**Protein content of input extracts from Arabidopsis thaliana seedlings of a control line [1-292 of 876]**

Total extract from whole seedlings of a control line was kept as the input for a stress granule purification. Stress granules are cytoplasmic aggregates of untranslated mRNAs and RNA-binding proteins that form when cells are stressed, for example by heat.

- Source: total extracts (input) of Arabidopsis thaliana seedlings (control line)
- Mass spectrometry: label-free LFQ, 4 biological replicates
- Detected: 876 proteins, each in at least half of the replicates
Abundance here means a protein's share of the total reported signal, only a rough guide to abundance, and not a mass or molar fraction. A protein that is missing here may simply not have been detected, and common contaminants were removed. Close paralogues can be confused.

| Symbol | Description | Abundance (%) | Found in |
| --- | --- | --- | --- |
| AT2G34420.1 | photosystem II light harvesting complex gene B1B2 | 4.9 | 4/4 |
| BGLU23 | Beta-glucosidase 23 | 3.2 | 4/4 |
| atpB | ATP synthase subunit beta, chloroplastic | 2.6 | 4/4 |
| ESM1 | GDSL esterase/lipase ESM1 | 2.5 | 4/4 |
| psbC | Photosystem II CP43 reaction center protein | 2.4 | 4/4 |
| PBP1 | PYK10-binding protein 1 | 2.4 | 4/4 |
| PSBO2 | Oxygen-evolving enhancer protein 1-2, chloroplastic | 2.3 | 4/4 |
| rbcL | Ribulose bisphosphate carboxylase large chain | 2.3 | 4/4 |
| psbB | Photosystem II CP47 reaction center protein | 2.2 | 4/4 |
| LHCB5 | Chlorophyll a-b binding protein CP26, chloroplastic | 1.8 | 4/4 |
| AAC1 | ADP,ATP carrier protein 1, mitochondrial | 1.6 | 4/4 |
| BGLU22 | Beta-glucosidase 22 | 1.4 | 4/4 |
| psaD1 | Photosystem I reaction center subunit II-1, chloroplastic | 1.3 | 4/4 |
| psbA | Photosystem II protein D1 | 1.3 | 4/4 |
| psaA | Photosystem I P700 chlorophyll a apoprotein A1 | 1.3 | 4/4 |
| HSP70-1 | Heat shock 70 kDa protein 1 | 1.3 | 4/4 |
| JAL34 | Jacalin-related lectin 34 | 1.3 | 4/4 |
| AT1G15820.1 | light harvesting complex photosystem II subunit 6 | 1.2 | 4/4 |
| AT1G07930 | GTP binding Elongation factor Tu family protein | 1.1 | 4/4 |
| LHCB4.2 | Chlorophyll a-b binding protein CP29.2, chloroplastic | 1 | 4/4 |
| GLL23 | Inactive GDSL esterase/lipase-like protein 23 | 0.98 | 4/4 |
| PSAF | Photosystem I reaction center subunit III, chloroplastic | 0.94 | 4/4 |
| psbH | Photosystem II reaction center protein H | 0.89 | 4/4 |
| CAT3 | Catalase-3 | 0.87 | 4/4 |
| psaC | Photosystem I iron-sulfur center | 0.82 | 4/4 |
| psbD | Photosystem II D2 protein | 0.78 | 4/4 |
| RCA | Ribulose bisphosphate carboxylase/oxygenase activase, chloroplastic | 0.76 | 4/4 |
| TSN1 | Ribonuclease TUDOR 1 | 0.72 | 4/4 |
| JAL33 | Jacalin-related lectin 33 | 0.71 | 4/4 |
| RBCS-2B/RBCS-3B | Ribulose bisphosphate carboxylase small subunit 2B, chloroplastic | 0.69 | 4/4 |
| MS1 | 5-methyltetrahydropteroyltriglutamate--homocysteine methyltransferase 1 | 0.65 | 4/4 |
| GAPC2 | Glyceraldehyde-3-phosphate dehydrogenase GAPC2, cytosolic | 0.63 | 4/4 |
| PSBO1 | Oxygen-evolving enhancer protein 1-1, chloroplastic | 0.62 | 4/4 |
| psaB | Photosystem I P700 chlorophyll a apoprotein A2 | 0.61 | 4/4 |
| PSAE1 | Photosystem I reaction center subunit IV A, chloroplastic | 0.61 | 4/4 |
| LHCB3 | Chlorophyll a-b binding protein 3, chloroplastic | 0.6 | 4/4 |
| BGLU21 | Beta-glucosidase 21 | 0.57 | 4/4 |
| CYP20-3 | Peptidyl-prolyl cis-trans isomerase CYP20-3, chloroplastic | 0.57 | 4/4 |
| ATPA | ATP synthase subunit alpha, mitochondrial | 0.55 | 4/4 |
| CYP19-1 | Peptidyl-prolyl cis-trans isomerase CYP19-1 | 0.52 | 4/4 |
| LOX2 | Lipoxygenase 2, chloroplastic | 0.5 | 4/4 |
| ACO2 | 1-aminocyclopropane-1-carboxylate oxidase 2 | 0.49 | 4/4 |
| petA | Cytochrome f | 0.48 | 4/4 |
| VHA-A | V-type proton ATPase catalytic subunit A | 0.48 | 4/4 |
| TIF4A-2 | Eukaryotic initiation factor 4A-2 | 0.48 | 4/4 |
| BIP1 | Heat shock 70 kDa protein BIP1 | 0.47 | 4/4 |
| RPS27AC/RPS27AB/RPS27AA | Ubiquitin-ribosomal protein eS31x fusion protein | 0.45 | 4/4 |
| GSTF2/GSTF3 | Glutathione S-transferase F2 | 0.45 | 4/4 |
| At5g08690/At5g08670/At5g08680 | ATP synthase subunit beta-2, mitochondrial | 0.44 | 4/4 |
| LHCB2.1/LHCB2.2/LHCB2.4 | Chlorophyll a-b binding protein 2.1, chloroplastic | 0.44 | 4/4 |
| PSAG | Photosystem I reaction center subunit V, chloroplastic | 0.41 | 4/4 |
| ATPC1 | ATP synthase gamma chain 1, chloroplastic | 0.4 | 4/4 |
| AHA1 | ATPase 1, plasma membrane-type | 0.4 | 4/4 |
| LHCA3 | Photosystem I chlorophyll a/b-binding protein 3-1, chloroplastic | 0.38 | 4/4 |
| AT5G26280 | TRAF-like family protein | 0.38 | 4/4 |
| REC1 | Protein REDUCED CHLOROPLAST COVERAGE 1 | 0.37 | 3/4 |
| CAS | Calcium sensing receptor, chloroplastic | 0.36 | 4/4 |
| CHLI1 | Magnesium-chelatase subunit ChlI-1, chloroplastic | 0.35 | 4/4 |
| PORB | Protochlorophyllide reductase B, chloroplastic | 0.35 | 4/4 |
| CP29A | 29 kDa ribonucleoprotein, chloroplastic | 0.34 | 4/4 |
| LHCB4.1 | Chlorophyll a-b binding protein CP29.1, chloroplastic | 0.34 | 4/4 |
| GLL22 | GDSL esterase/lipase 22 | 0.33 | 4/4 |
| PSAL | Photosystem I reaction center subunit XI, chloroplastic | 0.33 | 4/4 |
| At1g57720 | Probable elongation factor 1-gamma 2 | 0.33 | 4/4 |
| At4g32260 | ATPase, F0 complex, subunit B/B, bacterial/chloroplast | 0.33 | 4/4 |
| PSAN | Photosystem I reaction center subunit N, chloroplastic | 0.32 | 4/4 |
| CHC2 | Clathrin heavy chain 2 | 0.32 | 4/4 |
| LOS1 | Elongation factor 2 | 0.31 | 4/4 |
| petC | Cytochrome b6-f complex iron-sulfur subunit, chloroplastic | 0.3 | 4/4 |
| APX1 | L-ascorbate peroxidase 1, cytosolic | 0.29 | 4/4 |
| ATPD | ATP synthase subunit delta, chloroplastic | 0.29 | 4/4 |
| CYP18-4 | Peptidyl-prolyl cis-trans isomerase CYP18-4 | 0.28 | 4/4 |
| VDAC1 | Mitochondrial outer membrane protein porin 1 | 0.28 | 4/4 |
| GSL-OH | Probable 2-oxoacid dependent dioxygenase | 0.28 | 4/4 |
| LHCB1.3 | Chlorophyll a-b binding protein 1, chloroplastic | 0.28 | 4/4 |
| JAL35 | Jacalin-related lectin 35 | 0.28 | 4/4 |
| At5g19510 | Elongation factor 1-beta 2 | 0.27 | 4/4 |
| AVP1 | Pyrophosphate-energized vacuolar membrane proton pump 1 | 0.27 | 4/4 |
| CLPC1 | Chaperone protein ClpC1, chloroplastic | 0.26 | 4/4 |
| PSAH1/PSAH2 | Photosystem I reaction center subunit VI-1, chloroplastic | 0.25 | 4/4 |
| ARP1 | Large ribosomal subunit protein uL3z | 0.25 | 4/4 |
| LHCA1 | Chlorophyll a-b binding protein 6, chloroplastic | 0.25 | 4/4 |
| PIP1-2 | Aquaporin PIP1-2 | 0.24 | 4/4 |
| TUFA | Elongation factor Tu, chloroplastic | 0.24 | 4/4 |
| VHA-B2 | V-type proton ATPase subunit B2 | 0.24 | 4/4 |
| FTSH5 | ATP-dependent zinc metalloprotease FTSH 5, chloroplastic | 0.24 | 4/4 |
| METK4 | S-adenosylmethionine synthase 4 | 0.23 | 4/4 |
| CHLP | Geranylgeranyl diphosphate reductase, chloroplastic | 0.23 | 4/4 |
| RBCS-1A | Ribulose bisphosphate carboxylase small subunit 1A, chloroplastic | 0.23 | 4/4 |
| VHA-E1 | V-type proton ATPase subunit E1 | 0.23 | 4/4 |
| psbE | Cytochrome b559 subunit alpha | 0.22 | 4/4 |
| FTSH2 | ATP-dependent zinc metalloprotease FTSH 2, chloroplastic | 0.22 | 4/4 |
| TSN2 | Ribonuclease TUDOR 2 | 0.22 | 4/4 |
| GSTF6 | Glutathione S-transferase F6 | 0.22 | 4/4 |
| At1g30230 | Elongation factor 1-delta 1 | 0.22 | 4/4 |
| PSBS | Photosystem II 22 kDa protein, chloroplastic | 0.21 | 4/4 |
| MPPbeta | Probable mitochondrial-processing peptidase subunit beta, mitochondrial | 0.21 | 4/4 |
| FBA8 | Fructose-bisphosphate aldolase 8, cytosolic | 0.21 | 4/4 |
| At1g07660 | Histone H4 | 0.21 | 4/4 |
| LFNR1 | Ferredoxin--NADP reductase, leaf isozyme 1, chloroplastic | 0.21 | 4/4 |
| ELF5A-2 | Eukaryotic translation initiation factor 5A-2 | 0.21 | 4/4 |
| HSP70-6 | Heat shock 70 kDa protein 6, chloroplastic | 0.21 | 4/4 |
| atpE | ATP synthase epsilon chain, chloroplastic | 0.2 | 4/4 |
| HSP90-2 | Heat shock protein 90-2 | 0.2 | 4/4 |
| TCTP1 | Translationally-controlled tumor protein 1 | 0.2 | 4/4 |
| LTP1 | Non-specific lipid-transfer protein 1 | 0.2 | 4/4 |
| PME3 | Pectinesterase/pectinesterase inhibitor 3 | 0.2 | 4/4 |
| At1g09640 | Probable elongation factor 1-gamma 1 | 0.19 | 4/4 |
| MPPalpha1 | Probable mitochondrial-processing peptidase subunit alpha-1, mitochondrial | 0.19 | 4/4 |
| LHCA4 | Chlorophyll a-b binding protein 4, chloroplastic | 0.19 | 4/4 |
| H2B | Histone H2B.6 | 0.19 | 4/4 |
| ACT2/ACT8 | Actin-2 | 0.19 | 4/4 |
| RBG7 | Glycine-rich RNA-binding protein 7 | 0.18 | 4/4 |
| VDAC2 | Mitochondrial outer membrane protein porin 2 | 0.18 | 4/4 |
| atpF | ATP synthase subunit b, chloroplastic | 0.18 | 4/4 |
| SAHH1 | Adenosylhomocysteinase 1 | 0.17 | 4/4 |
| HTR2/At5g65350 | Histone H3.1 | 0.17 | 4/4 |
| BGLU18 | Beta-D-glucopyranosyl abscisate beta-glucosidase | 0.16 | 4/4 |
| MDH1 | Malate dehydrogenase 1, cytoplasmic | 0.16 | 4/4 |
| ANN2 | Annexin D2 | 0.16 | 4/4 |
| ACO4 | 1-aminocyclopropane-1-carboxylate oxidase 4 | 0.16 | 4/4 |
| NUCL1 | Nucleolin 1 | 0.16 | 4/4 |
| TIP1-1 | Aquaporin TIP1-1 | 0.16 | 4/4 |
| PAB8 | Polyadenylate-binding protein 8 | 0.15 | 4/4 |
| FBA2 | Fructose-bisphosphate aldolase 2, chloroplastic | 0.15 | 4/4 |
| RPL8A | Large ribosomal subunit protein uL2z | 0.15 | 4/4 |
| RH3 | DEAD-box ATP-dependent RNA helicase 3, chloroplastic | 0.14 | 4/4 |
| AT5G26260.1 | TRAF-like family protein | 0.14 | 4/4 |
| RHM1 | Trifunctional UDP-glucose 4,6-dehydratase/UDP-4-keto-6-deoxy-D-glucose 3,5-epimerase/UDP-4-keto-L-rhamnose-reductase RHM1 | 0.14 | 4/4 |
| LFNR2 | Ferredoxin--NADP reductase, leaf isozyme 2, chloroplastic | 0.14 | 4/4 |
| At3g62530 | ARM repeat superfamily protein | 0.14 | 4/4 |
| PGK1 | Phosphoglycerate kinase 1, chloroplastic | 0.14 | 4/4 |
| ANN1 | Annexin D1 | 0.14 | 4/4 |
| VHA-G1 | V-type proton ATPase subunit G1 | 0.14 | 4/4 |
| MPT3 | Mitochondrial phosphate carrier protein 3, mitochondrial | 0.14 | 4/4 |
| PSAE2 | Photosystem I reaction center subunit IV B, chloroplastic | 0.14 | 4/4 |
| VDAC3 | Mitochondrial outer membrane protein porin 3 | 0.13 | 4/4 |
| DRP1A | Phragmoplastin DRP1A | 0.13 | 4/4 |
| PLAT2 | PLAT domain-containing protein 2 | 0.13 | 4/4 |
| At1g54780 | UPF0603 protein At1g54780, chloroplastic | 0.13 | 4/4 |
| At3g08740 | elongation factor P (EF-P) family protein | 0.13 | 4/4 |
| AT5G62700.1 | tubulin beta chain 3 | 0.13 | 4/4 |
| TIP1-2 | Aquaporin TIP1-2 | 0.13 | 4/4 |
| GAPA1 | Glyceraldehyde-3-phosphate dehydrogenase GAPA1, chloroplastic | 0.13 | 4/4 |
| GRF1 | 14-3-3-like protein GF14 chi | 0.13 | 4/4 |
| ABCG36/ABCG35 | ABC transporter G family member 36 | 0.13 | 4/4 |
| JAL11 | Jacalin-related lectin 11 | 0.12 | 4/4 |
| PER32 | Peroxidase 32 | 0.12 | 4/4 |
| CPN60B1 | Chaperonin 60 subunit beta 1, chloroplastic | 0.12 | 4/4 |
| PSBQ1 | Oxygen-evolving enhancer protein 3-1, chloroplastic | 0.11 | 4/4 |
| ARF1 | ADP-ribosylation factor 1 | 0.11 | 4/4 |
| RPS2C | Small ribosomal subunit protein uS5x | 0.11 | 4/4 |
| DRP2A | Dynamin-2A | 0.11 | 4/4 |
| RBP47B | Polyadenylate-binding protein RBP47B | 0.11 | 4/4 |
| RPS4B/RPS4A/RPS4D | Small ribosomal subunit protein eS4y | 0.11 | 4/4 |
| At4g23670 | Polyketide cyclase/dehydrase and lipid transport superfamily protein | 0.11 | 4/4 |
| MLP423 | MLP-like protein 423 | 0.11 | 4/4 |
| ENO2 | Bifunctional enolase 2/transcriptional activator | 0.11 | 4/4 |
| BCA2 | Beta carbonic anhydrase 2, chloroplastic | 0.11 | 4/4 |
| PHB3 | Prohibitin-3, mitochondrial | 0.11 | 4/4 |
| DTC | Mitochondrial dicarboxylate/tricarboxylate transporter DTC | 0.11 | 4/4 |
| PSBR | Photosystem II 10 kDa polypeptide, chloroplastic | 0.1 | 4/4 |
| HSP70-9 | Heat shock 70 kDa protein 9, mitochondrial | 0.1 | 4/4 |
| GLO1 | Glycolate oxidase 1 | 0.1 | 4/4 |
| CHLD | Magnesium-chelatase subunit ChlD, chloroplastic | 0.097 | 4/4 |
| RPL4D | Large ribosomal subunit protein uL4y | 0.097 | 4/4 |
| CYP73A5 | Trans-cinnamate 4-monooxygenase | 0.096 | 4/4 |
| RPS5A | Small ribosomal subunit protein uS7z | 0.095 | 4/4 |
| ATJ3 | Chaperone protein dnaJ 3 | 0.094 | 4/4 |
| RPN2 | Dolichyl-diphosphooligosaccharide--protein glycosyltransferase subunit 2 | 0.093 | 4/4 |
| IGMT4 | Indole glucosinolate O-methyltransferase 4 | 0.093 | 4/4 |
| DIM | Delta(24)-sterol reductase | 0.092 | 4/4 |
| PPI1 | Proton pump-interactor 1 | 0.092 | 4/4 |
| PTAC16 | Protein PLASTID TRANSCRIPTIONALLY ACTIVE 16, chloroplastic | 0.092 | 4/4 |
| AT1G50010 | tubulin alpha-2 chain | 0.09 | 4/4 |
| VHA-C | V-type proton ATPase subunit C | 0.09 | 4/4 |
| RPL12C/RPL12A | Large ribosomal subunit protein bL12cx | 0.09 | 4/4 |
| APA1 | Aspartic proteinase A1 | 0.087 | 4/4 |
| RACK1A | Small ribosomal subunit protein RACK1z | 0.086 | 4/4 |
| At3g47520 | Malate dehydrogenase, chloroplastic | 0.084 | 4/4 |
| RPS9B/RPS9C | Small ribosomal subunit protein uS4z | 0.083 | 4/4 |
| At2g21390 | Coatomer subunit alpha-2 | 0.083 | 4/4 |
| RPS18A | Small ribosomal subunit protein uS13z/uS13y/uS13x | 0.082 | 4/4 |
| CP29B | RNA-binding protein CP29B, chloroplastic | 0.08 | 4/4 |
| HSP90-7 | Endoplasmin homolog | 0.079 | 4/4 |
| GDH2 | Glutamate dehydrogenase 2 | 0.079 | 4/4 |
| CRD1 | Magnesium-protoporphyrin IX monomethyl ester [oxidative] cyclase, chloroplastic | 0.079 | 4/4 |
| PGM1 | 2,3-bisphosphoglycerate-independent phosphoglycerate mutase 1 | 0.078 | 4/4 |
| PER69 | Peroxidase 69 | 0.076 | 4/4 |
| CNX1 | Calnexin homolog 1 | 0.075 | 4/4 |
| RPS3AB | Small ribosomal subunit protein eS1y | 0.074 | 4/4 |
| PSBP1 | Oxygen-evolving enhancer protein 2-1, chloroplastic | 0.074 | 4/4 |
| GSTF9 | Glutathione S-transferase F9 | 0.073 | 4/4 |
| FIB1 | rRNA 2'-O-methyltransferase fibrillarin 1 | 0.073 | 4/4 |
| EIF4A1 | Eukaryotic initiation factor 4A-1 | 0.073 | 4/4 |
| AT5G44020.1 | HAD superfamily, subfamily IIIB acid phosphatase | 0.072 | 4/4 |
| MLP329 | MLP-like protein 329 | 0.072 | 4/4 |
| CPN60A1 | Chaperonin 60 subunit alpha 1, chloroplastic | 0.072 | 4/4 |
| VHA-D | V-type proton ATPase subunit D | 0.071 | 4/4 |
| RPL10A | Large ribosomal subunit protein uL16z | 0.07 | 4/4 |
| PER34 | Peroxidase 34 | 0.07 | 4/4 |
| RPL13AB/RPL13AD | Large ribosomal subunit protein uL13y | 0.069 | 4/4 |
| RPL18AB/RPL18AD/RPL18A1 | Large ribosomal subunit protein eL20y | 0.068 | 4/4 |
| PAB2 | Polyadenylate-binding protein 2 | 0.067 | 4/4 |
| HIR3 | Hypersensitive-induced response protein 3 | 0.067 | 4/4 |
| HSP70-3 | Heat shock 70 kDa protein 3 | 0.067 | 4/4 |
| rps3 | Small ribosomal subunit protein uS3c | 0.066 | 4/4 |
| SVR3 | Putative elongation factor TypA-like SVR3, chloroplastic | 0.065 | 4/4 |
| At1g78850 | EP1-like glycoprotein 3 | 0.065 | 4/4 |
| TKL-1 | Transketolase-1, chloroplastic | 0.065 | 4/4 |
| RPL15B/RPL15A | Large ribosomal subunit protein eL15y | 0.065 | 4/4 |
| RPL12B/RPL12A/RPL12C | Large ribosomal subunit protein uL11y | 0.065 | 4/4 |
| NDPK3/NDK4 | Nucleoside diphosphate kinase III, chloroplastic/mitochondrial | 0.065 | 4/4 |
| BAG7 | BAG family molecular chaperone regulator 7 | 0.065 | 4/4 |
| SDH1-1 | Succinate dehydrogenase [ubiquinone] flavoprotein subunit 1, mitochondrial | 0.065 | 4/4 |
| RPL18C/RPL18B | Large ribosomal subunit protein eL18x | 0.064 | 4/4 |
| GLN2 | Glutamine synthetase, chloroplastic/mitochondrial | 0.064 | 4/4 |
| ATPC | ATP synthase subunit gamma, mitochondrial | 0.064 | 4/4 |
| STR4 | Rhodanese-like domain-containing protein 4, chloroplastic | 0.063 | 4/4 |
| JAL22 | Jacalin-related lectin 22 | 0.062 | 4/4 |
| MFP1 | MAR-binding filament-like protein 1 | 0.061 | 4/4 |
| RPL9B | Large ribosomal subunit protein uL6z/uL6y | 0.061 | 4/4 |
| LTP5 | Non-specific lipid-transfer protein 5 | 0.061 | 4/4 |
| HIRD11 | Dehydrin HIRD11 | 0.061 | 4/4 |
| VCS | Enhancer of mRNA-decapping protein 4 | 0.061 | 4/4 |
| RPL6A | Large ribosomal subunit protein eL6z | 0.061 | 4/4 |
| RH11 | DEAD-box ATP-dependent RNA helicase 11 | 0.06 | 4/4 |
| At3g54400 | Eukaryotic aspartyl protease family protein | 0.06 | 4/4 |
| VHA-a3 | V-type proton ATPase subunit a3 | 0.06 | 4/4 |
| RPL17B/RPL17A | Large ribosomal subunit protein uL22y | 0.059 | 4/4 |
| HCF136 | Photosystem II stability/assembly factor HCF136, chloroplastic | 0.059 | 4/4 |
| PAP6 | Plastid-lipid-associated protein 6, chloroplastic | 0.059 | 4/4 |
| RPS16C/RPS16B | Small ribosomal subunit protein uS9x | 0.058 | 4/4 |
| VHA-H | V-type proton ATPase subunit H | 0.058 | 4/4 |
| RPSaA | Small ribosomal subunit protein uS2z | 0.058 | 4/4 |
| RPL7AA | Large ribosomal subunit protein eL8z | 0.058 | 4/4 |
| AT2G10940 | Bifunctional inhibitor/lipid-transfer protein/seed storage 2S albumin superfamily protein | 0.058 | 4/4 |
| RPS6B | Small ribosomal subunit protein eS6y | 0.058 | 4/4 |
| AT2G34250 | SecY protein transport family protein | 0.057 | 4/4 |
| TIC110 | Protein TIC110, chloroplastic | 0.057 | 4/4 |
| CHLM | Magnesium protoporphyrin IX methyltransferase, chloroplastic | 0.057 | 4/4 |
| PSB27-1 | Photosystem II repair protein PSB27-H1, chloroplastic | 0.056 | 4/4 |
| MVP1 | Inactive GDSL esterase/lipase-like protein 25 | 0.056 | 4/4 |
| CAM6/CAM7 | Calmodulin-6 | 0.056 | 4/4 |
| AT1G55450 | S-adenosyl-L-methionine-dependent methyltransferases superfamily protein | 0.056 | 4/4 |
| LHCA2 | Photosystem I chlorophyll a/b-binding protein 2, chloroplastic | 0.056 | 4/4 |
| RPL7B | Large ribosomal subunit protein uL30y | 0.056 | 4/4 |
| At3g58610 | Ketol-acid reductoisomerase, chloroplastic | 0.055 | 4/4 |
| TL29 | Thylakoid lumenal 29 kDa protein, chloroplastic | 0.055 | 4/4 |
| CICDH | Cytosolic isocitrate dehydrogenase [NADP] | 0.055 | 4/4 |
| PHB2 | Prohibitin-2, mitochondrial | 0.055 | 4/4 |
| RPS13B/RPS13A | Small ribosomal subunit protein uS15y | 0.055 | 4/4 |
| AT2G23670.1 | homolog of Synechocystis YCF37 | 0.055 | 4/4 |
| PGK3 | Phosphoglycerate kinase 3, cytosolic | 0.055 | 4/4 |
| RPP0B/RPP0A/RPP0C | Large ribosomal subunit protein uL10y | 0.055 | 4/4 |
| TOC75-3 | Protein TOC75-3, chloroplastic | 0.054 | 4/4 |
| TIG | Trigger factor-like protein TIG, Chloroplastic | 0.053 | 4/4 |
| SEC31B | Protein transport protein SEC31 homolog B | 0.053 | 4/4 |
| RPS8A | Small ribosomal subunit protein eS8z | 0.053 | 4/4 |
| CTIMC | Triosephosphate isomerase, cytosolic | 0.053 | 4/4 |
| GPX2 | Probable glutathione peroxidase 2 | 0.053 | 4/4 |
| PED1 | 3-ketoacyl-CoA thiolase 2, peroxisomal | 0.052 | 4/4 |
| At5g28840 | GDP-mannose 3,5-epimerase | 0.052 | 4/4 |
| CBF5 | H/ACA ribonucleoprotein complex subunit 4 | 0.052 | 4/4 |
| PUMP1 | Mitochondrial uncoupling protein 1 | 0.052 | 4/4 |
| At4g34450 | Coatomer subunit gamma | 0.052 | 4/4 |
| RAT5/At4g27230/At1g51060 | Histone H2A.6 | 0.052 | 4/4 |
| GGP1 | Gamma-glutamyl peptidase 1 | 0.051 | 4/4 |
| At1g12010 | 1-aminocyclopropane-1-carboxylate oxidase 3 | 0.051 | 4/4 |
| At3g20370 | TRAF-like family protein | 0.051 | 4/4 |
| PSAK | Photosystem I reaction center subunit psaK, chloroplastic | 0.051 | 4/4 |
| At4g23680 | Polyketide cyclase/dehydrase and lipid transport superfamily protein | 0.051 | 4/4 |
| CP31A | 31 kDa ribonucleoprotein, chloroplastic | 0.051 | 4/4 |
| At2g21160 | Translocon-associated protein subunit alpha | 0.05 | 4/4 |
| RPL21E | Large ribosomal subunit protein eL21x/eL21w | 0.05 | 4/4 |
| PSBT | Photosystem II 5 kDa protein, chloroplastic | 0.05 | 4/4 |
| OST48 | Dolichyl-diphosphooligosaccharide--protein glycosyltransferase 48 kDa subunit | 0.05 | 4/4 |
| TOM40-1 | Mitochondrial import receptor subunit TOM40-1 | 0.05 | 4/4 |
| At1g04040 | HAD superfamily, subfamily IIIB acid phosphatase | 0.05 | 4/4 |
| DRP1C | Phragmoplastin DRP1C | 0.05 | 4/4 |
| RPL14B | Large ribosomal subunit protein eL14y | 0.049 | 4/4 |
| RPS3A | Small ribosomal subunit protein uS3z | 0.049 | 4/4 |
| At3g22120 | cell wall-plasma membrane linker protein | 0.049 | 4/4 |
| AT1G70770.2 | Protein of unknown function DUF2359, transmembrane | 0.049 | 4/4 |
| ERD14 | Dehydrin ERD14 | 0.048 | 4/4 |
| PDIL1-1 | Protein disulfide isomerase-like 1-1 | 0.048 | 4/4 |
| APX3 | L-ascorbate peroxidase 3 | 0.048 | 4/4 |
| petB | Cytochrome b6 | 0.048 | 4/4 |
| OEP161 | Outer envelope pore protein 16-1, chloroplastic | 0.048 | 3/4 |
| RPL36C/RPL36B | Large ribosomal subunit protein eL36x | 0.047 | 4/4 |
| AT1G03220.1 | Eukaryotic aspartyl protease family protein | 0.047 | 4/4 |
| PLAT1 | PLAT domain-containing protein 1 | 0.047 | 4/4 |

Photosynthetic machinery dominates, including light-harvesting complex proteins, photosystem I and II subunits, Rubisco and chloroplast ATP synthase. Beta-glucosidases BGLU21–23 (BGLU23 is PYK10), PYK10-binding protein 1 and jacalin-related lectins rank high, which is typical of the endoplasmic reticulum bodies found in young Arabidopsis seedlings.